# LOC100382182, Pyrophosphate--fructose 6-phosphate 1-phosphotransferase subunit beta in Zea mays

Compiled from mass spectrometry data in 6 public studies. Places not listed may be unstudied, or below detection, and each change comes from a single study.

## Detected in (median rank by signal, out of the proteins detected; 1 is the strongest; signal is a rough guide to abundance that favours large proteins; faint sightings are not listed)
• embryo	no. 440 of 1700 (1 study)
• root (Zea mays with Herbaspirillum seropedicae)	no. 420 of 1000 (1 study)
• root	no. 630 of 1600 (2 studies, 480 to 780)
• callus	no. 800 of 1400 (1 study)

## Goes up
• PEG osmotic stress vs control in tolerant line, in leaves of popcorn maize seedlings of the osmotic-tolerant inbred line 1824-2: 2.2× (n=3)
• PEG osmotic stress vs control in sensitive line, in roots of popcorn maize seedlings of the osmotic-sensitive inbred line 1877-3: quantified only in Sensitive PEG (n=3)

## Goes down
• callus induced from immature embryo (one month) vs immature embryo, in callus induced in culture from immature zygotic embryos of maize Tuxpeño VS-535 vs immature zygotic embryos of maize Tuxpeño VS-535: 2× (n=3)
• low nitrogen (10% N) vs high nitrogen (100% N), in roots of popcorn inbred line P2 (high nitrogen use efficiency) at V6 stage: 2.8× (n=3)